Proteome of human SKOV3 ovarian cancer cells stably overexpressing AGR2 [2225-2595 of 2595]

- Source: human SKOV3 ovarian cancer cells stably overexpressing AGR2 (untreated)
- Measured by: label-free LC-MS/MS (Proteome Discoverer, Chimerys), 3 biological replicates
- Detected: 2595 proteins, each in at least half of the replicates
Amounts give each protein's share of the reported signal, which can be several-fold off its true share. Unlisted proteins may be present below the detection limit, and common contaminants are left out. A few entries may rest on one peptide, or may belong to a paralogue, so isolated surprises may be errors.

Gene	Description	Share (ppm)
ATG5	Autophagy protein 5	7
NDUFV2	NADH dehydrogenase [ubiquinone] flavoprotein 2, mitochondrial	6.9
GSDMD	Gasdermin-D	6.9
PRMT3	Protein arginine N-methyltransferase 3	6.9
STAT5B	Signal transducer and activator of transcription 5B	6.9
MRPS18B	Small ribosomal subunit protein mS40	6.9
ZC3H14	Zinc finger CCCH domain-containing protein 14	6.9
SAFB	Scaffold attachment factor B1	6.9
POP1	Ribonucleases P/MRP protein subunit POP1	6.9
C11orf54	Ester hydrolase C11orf54	6.8
IRF2BPL	Probable E3 ubiquitin-protein ligase IRF2BPL	6.8
ADD3	Gamma-adducin	6.8
CKS1B	Cyclin-dependent kinases regulatory subunit 1	6.8
APLP2	Amyloid beta precursor like protein 2	6.8
SNX17	Sorting nexin-17	6.7
CHCHD4	Mitochondrial intermembrane space import and assembly protein 40	6.7
SEC24B	Protein transport protein Sec24B	6.7
DNAJB2	DnaJ homolog subfamily B member 2	6.7
BPHL	Serine hydrolase BPHL	6.7
DNAJC2	DnaJ homolog subfamily C member 2	6.6
TOM1L1	TOM1-like protein 1	6.6
SEH1L	Nucleoporin SEH1	6.6
EIF2B4	Translation initiation factor eIF2B subunit delta	6.6
BZW2	eIF5-mimic protein 1	6.5
SETD3	Actin-histidine N-methyltransferase	6.5
TACC1	Transforming acidic coiled-coil-containing protein 1	6.5
UBXN7	UBX domain-containing protein 7	6.5
SCYL2	SCY1-like protein 2	6.4
RABEP2	Rab GTPase-binding effector protein 2	6.4
OGFOD1	Prolyl 3-hydroxylase OGFOD1	6.4
WNK1	Serine/threonine-protein kinase WNK1	6.4
GADD45GIP1	Large ribosomal subunit protein mL64	6.4
DOCK7	Dedicator of cytokinesis protein 7	6.4
CNPY3	Protein canopy homolog 3	6.4
TMEM126A	Transmembrane protein 126A	6.4
SEPTIN10	Septin-10	6.4
NUP43	Nucleoporin Nup43	6.3
NPM3	Nucleoplasmin-3	6.3
MEA1	Male-enhanced antigen 1	6.3
HSPA2	Heat shock-related 70 kDa protein 2	6.2
RTF2	Replication termination factor 2	6.2
AKT1S1	Proline-rich AKT1 substrate 1	6.2
SPR	Sepiapterin reductase	6.2
EIF2B5	Translation initiation factor eIF2B subunit epsilon	6.2
TEX264	Testis-expressed protein 264	6.1
MRPL55	Large ribosomal subunit protein mL55	6.1
PPP4C	Serine/threonine-protein phosphatase 4 catalytic subunit	6.1
CPSF3	Cleavage and polyadenylation specificity factor subunit 3	6.1
GPN1	GPN-loop GTPase 1	6.1
UBA5	Ubiquitin-like modifier-activating enzyme 5	6.1
RETSAT	All-trans-retinol 13,14-reductase	6.1
CDK2	Cyclin-dependent kinase 2	6.1
TPRKB	EKC/KEOPS complex subunit TPRKB	6.1
SCAMP3	Secretory carrier-associated membrane protein 3	6
GINS4	DNA replication complex GINS protein SLD5	6
GFM1	Elongation factor G, mitochondrial	6
PYCR3	Pyrroline-5-carboxylate reductase 3	6
TKFC	Triokinase/FMN cyclase	5.9
RPRD1A	Regulation of nuclear pre-mRNA domain-containing protein 1A	5.9
NUDT2	Bis(5'-nucleosyl)-tetraphosphatase [asymmetrical]	5.9
SMN1	Survival motor neuron protein	5.9
GLRX5	Glutaredoxin-related protein 5, mitochondrial	5.9
CTPS2	CTP synthase 2	5.9
GNPNAT1	Glucosamine 6-phosphate N-acetyltransferase	5.8
GCDH	Glutaryl-CoA dehydrogenase, mitochondrial	5.8
PKP3	Plakophilin-3	5.8
RHPN2	Rhophilin-2	5.8
SEPTIN8	Septin-8	5.8
KIF13B	Kinesin-like protein KIF13B	5.7
EMC8	ER membrane protein complex subunit 8	5.7
MYO1E	Unconventional myosin-Ie	5.7
EEFSEC	Selenocysteine-specific elongation factor	5.7
STK25	Serine/threonine-protein kinase 25	5.7
LRBA	Lipopolysaccharide-responsive and beige-like anchor protein	5.7
P4HA2	Prolyl 4-hydroxylase subunit alpha-2	5.7
CUL4B	Cullin-4B	5.7
DNAJC21	DnaJ homolog subfamily C member 21	5.7
MOGS	Mannosyl-oligosaccharide glucosidase	5.6
RBMS1	RNA-binding motif, single-stranded-interacting protein 1	5.6
CDK6	Cyclin-dependent kinase 6	5.6
NEMF	Ribosome quality control complex subunit NEMF	5.5
MAP7D1	MAP7 domain-containing protein 1	5.5
DUS3L	tRNA-dihydrouridine(47) synthase [NAD(P)(+)]-like	5.5
CASP6	Caspase-6	5.5
SLC25A22	Mitochondrial glutamate carrier 1	5.5
PPAT	Amidophosphoribosyltransferase	5.5
PSPC1	Paraspeckle component 1	5.5
STXBP1	Syntaxin-binding protein 1	5.5
GOLGA2	Golgin subfamily A member 2	5.5
DRG2	Developmentally-regulated GTP-binding protein 2	5.5
VMA21	Vacuolar ATPase assembly integral membrane protein VMA21	5.4
RNF213	E3 ubiquitin-protein ligase RNF213	5.4
CTDP1	RNA polymerase II subunit A C-terminal domain phosphatase	5.4
NECAP2	Adaptin ear-binding coat-associated protein 2	5.4
IVNS1ABP	Influenza virus NS1A-binding protein	5.4
PRRC2A	Protein PRRC2A	5.4
GBF1	Golgi-specific brefeldin A-resistance guanine nucleotide exchange factor 1	5.3
AGO2	Protein argonaute-2	5.3
CDC42EP4	Cdc42 effector protein 4	5.3
CNOT7	CCR4-NOT transcription complex subunit 7	5.3
MON2	Protein MON2 homolog	5.3
AARS2	Alanine--tRNA ligase, mitochondrial	5.3
PAAF1	Proteasomal ATPase-associated factor 1	5.2
POLD1	DNA polymerase delta catalytic subunit	5.2
RTCA	RNA 3'-terminal phosphate cyclase	5.2
SIRT5	NAD-dependent protein deacylase sirtuin-5, mitochondrial	5.2
MTHFS	5-formyltetrahydrofolate cyclo-ligase	5.2
PPP2R5E	Serine/threonine-protein phosphatase 2A 56 kDa regulatory subunit epsilon isoform	5.1
C12orf57	Protein C10	5.1
PPIC	Peptidyl-prolyl cis-trans isomerase C	5.1
SLC7A1	High affinity cationic amino acid transporter 1	5.1
VAC14	Protein VAC14 homolog	5.1
CYFIP2	Cytoplasmic FMR1-interacting protein 2	5.1
STX10	Syntaxin-10	5.1
SDC2	Syndecan-2	5.1
S100A3	Protein S100-A3	5
TMX4	Thioredoxin-related transmembrane protein 4	5
RAD21	Double-strand-break repair protein rad21 homolog	5
ASCC1	Activating signal cointegrator 1 complex subunit 1	5
PLS1	Plastin-1	4.9
ABCC1	Multidrug resistance-associated protein 1	4.9
RAB3GAP2	Rab3 GTPase-activating protein non-catalytic subunit	4.9
WASH2P	WAS protein family homolog 2	4.9
MAPKAPK3	MAP kinase-activated protein kinase 3	4.9
ATP6V1F	V-type proton ATPase subunit F	4.9
ZFAND2B	AN1-type zinc finger protein 2B	4.9
MRPL50	Large ribosomal subunit protein mL50	4.9
CDCP1	CUB domain-containing protein 1	4.8
IWS1	Protein IWS1 homolog	4.8
TRIP12	E3 ubiquitin-protein ligase TRIP12	4.8
PLAA	Phospholipase A-2-activating protein	4.8
TDP2	Tyrosyl-DNA phosphodiesterase 2	4.8
COPS7A	COP9 signalosome complex subunit 7a	4.8
PUM1	Pumilio homolog 1	4.8
SLC27A4	Long-chain fatty acid transport protein 4	4.8
FAM210A	Protein FAM210A	4.8
RABGGTB	Geranylgeranyl transferase type-2 subunit beta	4.8
ENDOG	Endonuclease G, mitochondrial	4.8
BYSL	Bystin	4.7
ARHGEF1	Rho guanine nucleotide exchange factor 1	4.7
PNKP	Bifunctional polynucleotide phosphatase/kinase	4.7
RNASEH2B	Ribonuclease H2 subunit B	4.7
ACAA1	3-ketoacyl-CoA thiolase, peroxisomal	4.7
BUD31	Protein BUD31 homolog	4.6
STK38	Serine/threonine-protein kinase 38	4.6
GLRX	Glutaredoxin-1	4.6
DCAF7	DDB1- and CUL4-associated factor 7	4.6
PREB	Guanine nucleotide-exchange factor SEC12	4.6
NDC1	Nucleoporin NDC1	4.6
SLC4A1AP	Kanadaptin	4.6
PHLDA1	Pleckstrin homology-like domain family A member 1	4.5
FGD4	FYVE, RhoGEF and PH domain-containing protein 4	4.5
UCHL3	Ubiquitin carboxyl-terminal hydrolase isozyme L3	4.5
TRAPPC1	Trafficking protein particle complex subunit 1	4.5
EML4	Echinoderm microtubule-associated protein-like 4	4.5
GATD1	Glutamine amidotransferase-like class 1 domain-containing protein 1	4.5
SLC16A3	Monocarboxylate transporter 4	4.5
COQ5	2-methoxy-6-polyprenyl-1,4-benzoquinol methylase, mitochondrial	4.5
PRPF38A	Pre-mRNA-splicing factor 38A	4.5
LACTB2	Endoribonuclease LACTB2	4.4
GSPT2	Eukaryotic peptide chain release factor GTP-binding subunit ERF3B	4.4
UBAC2	Ubiquitin-associated domain-containing protein 2	4.4
TBC1D10B	TBC1 domain family member 10B	4.4
PNN	Pinin	4.4
NELFA	Negative elongation factor A	4.3
NUP88	Nuclear pore complex protein Nup88	4.3
PTPN23	Tyrosine-protein phosphatase non-receptor type 23	4.3
MAN2B1	Lysosomal alpha-mannosidase	4.3
STT3B	Dolichyl-diphosphooligosaccharide--protein glycosyltransferase subunit STT3B	4.2
TAB1	TGF-beta-activated kinase 1 and MAP3K7-binding protein 1	4.2
UQCC2	Ubiquinol-cytochrome c reductase complex assembly factor 2	4.2
GALNT1	Polypeptide N-acetylgalactosaminyltransferase 1	4.2
RBM10	RNA-binding protein 10	4.2
GINS1	DNA replication complex GINS protein PSF1	4.2
GAPVD1	GTPase-activating protein and VPS9 domain-containing protein 1	4.2
GPAT3	Glycerol-3-phosphate acyltransferase 3	4.1
OGFR	Opioid growth factor receptor	4.1
TRAPPC2L	Trafficking protein particle complex subunit 2-like protein	4.1
SHCBP1	SHC SH2 domain-binding protein 1	4.1
STRN4	Striatin-4	4.1
GABARAPL2	Gamma-aminobutyric acid receptor-associated protein-like 2	4.1
EIF4E2	Eukaryotic translation initiation factor 4E type 2	4.1
SHC1	SHC-transforming protein 1	4.1
SDF2	Stromal cell-derived factor 2	4.1
MED29	Mediator of RNA polymerase II transcription subunit 29	4
UBXN4	UBX domain-containing protein 4	4
MRPL13	Large ribosomal subunit protein uL13m	4
SREK1	Splicing regulatory glutamine/lysine-rich protein 1	4
SMIM20	Small integral membrane protein 20	4
NUP35	Nucleoporin NUP35	4
PKN1	Serine/threonine-protein kinase N1	4
RPS6KA4	Ribosomal protein S6 kinase alpha-4	4
ITGB3	Integrin beta-3	4
DARS2	Aspartate--tRNA ligase, mitochondrial	4
ERAP2	Endoplasmic reticulum aminopeptidase 2	4
CMSS1	Protein CMSS1	3.9
EXOC6B	Exocyst complex component 6B	3.9
RBMS2	RNA-binding motif, single-stranded-interacting protein 2	3.9
TM9SF4	Transmembrane 9 superfamily member 4	3.9
DBR1	Lariat debranching enzyme	3.9
AFG2A	ATPase family gene 2 protein homolog A	3.9
LAMTOR1	Ragulator complex protein LAMTOR1	3.9
RETREG3	Reticulophagy regulator 3	3.9
P3H2	Prolyl 3-hydroxylase 2	3.9
HDHD2	Haloacid dehalogenase-like hydrolase domain-containing protein 2	3.9
KYAT3	Kynurenine--oxoglutarate transaminase 3	3.9
CASK	Peripheral plasma membrane protein CASK	3.8
DDX21	Nucleolar RNA helicase 2	3.8
MRPL14	Large ribosomal subunit protein uL14m	3.8
BCL2L13	Bcl-2-like protein 13	3.8
UBE2O	(E3-independent) E2 ubiquitin-conjugating enzyme	3.8
CC2D1A	Coiled-coil and C2 domain-containing protein 1A	3.8
DIS3L2	DIS3-like exonuclease 2	3.8
ESYT2	Extended synaptotagmin-2	3.7
RABL3	Rab-like protein 3	3.7
MGLL	Monoglyceride lipase	3.7
PPIG	Peptidyl-prolyl cis-trans isomerase G	3.7
CPD	Carboxypeptidase D	3.7
SYNE2	Nesprin-2	3.7
AAGAB	Alpha- and gamma-adaptin-binding protein p34	3.7
LHPP	Phospholysine phosphohistidine inorganic pyrophosphate phosphatase	3.7
PDIA5	Protein disulfide-isomerase A5	3.6
PATJ	InaD-like protein	3.6
KDM3B	Lysine-specific demethylase 3B	3.6
TUBAL3	Tubulin alpha chain-like 3	3.6
AIDA	Axin interactor, dorsalization-associated protein	3.6
GOLPH3	Golgi phosphoprotein 3	3.6
PANK4	4'-phosphopantetheine phosphatase	3.6
ARHGAP35	Rho GTPase-activating protein 35	3.6
MMAB	Corrinoid adenosyltransferase MMAB	3.5
ARMC1	Armadillo repeat-containing protein 1	3.5
KRAS	GTPase KRas	3.5
ASH2L	Set1/Ash2 histone methyltransferase complex subunit ASH2	3.5
PLCB4	1-phosphatidylinositol 4,5-bisphosphate phosphodiesterase beta-4	3.5
AARSD1	Alanyl-tRNA editing protein Aarsd1	3.5
AGK	Acylglycerol kinase, mitochondrial	3.5
NDUFA2	NADH dehydrogenase [ubiquinone] 1 alpha subcomplex subunit 2	3.5
TMED1	Transmembrane emp24 domain-containing protein 1	3.5
RAB9A	Ras-related protein Rab-9A	3.5
AUP1	Lipid droplet-regulating VLDL assembly factor AUP1	3.5
STAM2	Signal transducing adapter molecule 2	3.5
WDR5	WD repeat-containing protein 5	3.5
MORF4L2	Mortality factor 4-like protein 2	3.4
SEPTIN6	Septin-6	3.4
TIMM9	Mitochondrial import inner membrane translocase subunit Tim9	3.4
APIP	Methylthioribulose-1-phosphate dehydratase	3.4
TXN2	Thioredoxin, mitochondrial	3.4
PRCP	Lysosomal Pro-X carboxypeptidase	3.4
PALM2AKAP2	PALM2-AKAP2 fusion protein	3.4
FOLR1	Folate receptor alpha	3.4
SNX4	Sorting nexin-4	3.4
ELAC2	Zinc phosphodiesterase ELAC protein 2	3.4
TELO2	Telomere length regulation protein TEL2 homolog	3.3
SLC35A4	SLC35A4 upstream open reading frame protein	3.3
NDUFA8	NADH dehydrogenase [ubiquinone] 1 alpha subcomplex subunit 8	3.3
STAM	Signal transducing adapter molecule 1	3.3
EIF1AD	Probable RNA-binding protein EIF1AD	3.2
CSK	Tyrosine-protein kinase CSK	3.2
YME1L1	ATP-dependent zinc metalloprotease YME1L1	3.2
DENND10	DENN domain-containing protein 10	3.2
KDM1A	Lysine-specific histone demethylase 1A	3.2
TAPBP	Tapasin	3.2
DERL1	Derlin-1	3.1
HTT	Huntingtin	3.1
SRPRA	Signal recognition particle receptor subunit alpha	3.1
ANKHD1	Ankyrin repeat and KH domain-containing protein 1	3.1
RNF20	E3 ubiquitin-protein ligase BRE1A	3.1
GAK	Cyclin-G-associated kinase	3.1
NCK1	SH2/SH3 adapter protein NCK1	3.1
RING1	E3 ubiquitin-protein ligase RING1	3.1
RANBP9	Ran-binding protein 9	3
ZPR1	Zinc finger protein ZPR1	3
CCS	Copper chaperone for superoxide dismutase	3
CPSF2	Cleavage and polyadenylation specificity factor subunit 2	3
AAK1	AP2-associated protein kinase 1	3
STARD9	StAR-related lipid transfer protein 9	3
EXOC4	Exocyst complex component 4	3
NDUFAF4	NADH dehydrogenase [ubiquinone] 1 alpha subcomplex assembly factor 4	2.9
PACS1	Phosphofurin acidic cluster sorting protein 1	2.9
NAA20	N-alpha-acetyltransferase 20	2.9
ACY1	Aminoacylase-1	2.9
OGA	Protein O-GlcNAcase	2.9
NDUFAB1	Acyl carrier protein, mitochondrial	2.9
ABI2	Abl interactor 2	2.9
TMX2	Thioredoxin-related transmembrane protein 2	2.9
NDUFS1	NADH-ubiquinone oxidoreductase 75 kDa subunit, mitochondrial	2.9
GATAD2B	Transcriptional repressor p66-beta	2.9
SELENOH	Selenoprotein H	2.9
COMMD7	COMM domain-containing protein 7	2.8
LEMD2	LEM domain-containing protein 2	2.8
ACTR1B	Beta-centractin	2.8
NDUFS2	NADH dehydrogenase [ubiquinone] iron-sulfur protein 2, mitochondrial	2.8
RRAGD	Ras-related GTP-binding protein D	2.8
LSS	Lanosterol synthase	2.8
HDDC2	5'-deoxynucleotidase HDDC2	2.7
CTNNA2	Catenin alpha-2	2.7
ATP13A1	Endoplasmic reticulum transmembrane helix translocase	2.7
LRRC57	Leucine-rich repeat-containing protein 57	2.7
TTC38	Tetratricopeptide repeat protein 38	2.7
FAHD2A	Oxaloacetate tautomerase FAHD2A, mitochondrial	2.7
THAP11	THAP domain-containing protein 11	2.7
ZBTB8OS	Protein archease	2.6
SPECC1L	Cytospin-A	2.6
RAB22A	Ras-related protein Rab-22A	2.6
VCPIP1	Deubiquitinating protein VCPIP1	2.6
TPMT	Thiopurine S-methyltransferase	2.6
ALAD	Delta-aminolevulinic acid dehydratase	2.6
CRYZL1	Quinone oxidoreductase-like protein 1	2.6
HSPA13	Heat shock 70 kDa protein 13	2.5
C8orf33	UPF0488 protein C8orf33	2.5
CDK7	Cyclin-dependent kinase 7	2.5
OSBPL9	Oxysterol-binding protein-related protein 9	2.4
WWTR1	WW domain-containing transcription regulator protein 1	2.4
PON2	Serum paraoxonase/arylesterase 2	2.4
ATP6V1H	V-type proton ATPase subunit H	2.4
ACBD6	Acyl-CoA-binding domain-containing protein 6	2.4
PPFIBP1	Liprin-beta-1	2.4
UBE2E2	Ubiquitin-conjugating enzyme E2 E2	2.4
F11R	Junctional adhesion molecule A	2.4
UBR5	E3 ubiquitin-protein ligase UBR5	2.4
AKT1	RAC-alpha serine/threonine-protein kinase	2.4
UQCRB	Cytochrome b-c1 complex subunit 7	2.4
HTRA2	Serine protease HTRA2, mitochondrial	2.3
HEXA	Beta-hexosaminidase subunit alpha	2.3
KIF3A	Kinesin-like protein KIF3A	2.3
FARS2	Phenylalanine--tRNA ligase, mitochondrial	2.3
GATC	Glutamyl-tRNA(Gln) amidotransferase subunit C, mitochondrial	2.3
IREB2	Iron-responsive element-binding protein 2	2.2
RHOF	Rho-related GTP-binding protein RhoF	2.2
HLTF	Helicase-like transcription factor	2.2
PRXL2A	Peroxiredoxin-like 2A	2.2
MPI	Mannose-6-phosphate isomerase	2.2
FAIM	Fas apoptotic inhibitory molecule 1	2.2
SMG8	Nonsense-mediated mRNA decay factor SMG8	2.2
MPP1	55 kDa erythrocyte membrane protein	2.1
FAM91A1	Protein FAM91A1	2.1
MEAK7	MTOR-associated protein MEAK7	2.1
LSG1	Large subunit GTPase 1 homolog	2
UBAP1	Ubiquitin-associated protein 1	1.9
BCAT1	Branched-chain-amino-acid aminotransferase, cytosolic	1.9
MSI2	RNA-binding protein Musashi homolog 2	1.9
MEX3D	RNA-binding protein MEX3D	1.9
NOP58	Nucleolar protein 58	1.9
DERA	Deoxyribose-phosphate aldolase	1.9
ARMC8	Armadillo repeat-containing protein 8	1.9
EXOSC3	Exosome complex component RRP40	1.9
PLRG1	Pleiotropic regulator 1	1.8
ASCC2	Activating signal cointegrator 1 complex subunit 2	1.8
STX4	Syntaxin-4	1.8
SPG21	Maspardin	1.8
MPDU1	Mannose-P-dolichol utilization defect 1 protein	1.8
ZHX2	Zinc fingers and homeoboxes protein 2	1.7
PPP4R3B	Serine/threonine-protein phosphatase 4 regulatory subunit 3B	1.7
ELP3	Elongator complex protein 3	1.7
JMJD6	Bifunctional arginine demethylase and lysyl-hydroxylase JMJD6	1.6
SLC25A4	ADP/ATP translocase 1	1.6
PUM2	Pumilio homolog 2	1.6
POLD2	DNA polymerase delta subunit 2	1.5
SH3PXD2B	SH3 and PX domain-containing protein 2B	1.5
PLD3	5'-3' exonuclease PLD3	1.5
FMNL2	Formin-like protein 2	1.4
VDAC1	Non-selective voltage-gated ion channel VDAC1	1.4
RALBP1	RalA-binding protein 1	1.4
TUBA1A	Tubulin alpha-1A chain	1.3
Q6ZSR9	Uncharacterized protein FLJ45252	1.3
TSEN34	tRNA-splicing endonuclease subunit Sen34	1.3
ELP2	Elongator complex protein 2	1.2
FASTKD2	FAST kinase domain-containing protein 2, mitochondrial	1.1
VEZF1	Vascular endothelial zinc finger 1	1
NDUFS3	NADH dehydrogenase [ubiquinone] iron-sulfur protein 3, mitochondrial	1
KIF22	Kinesin-like protein KIF22	1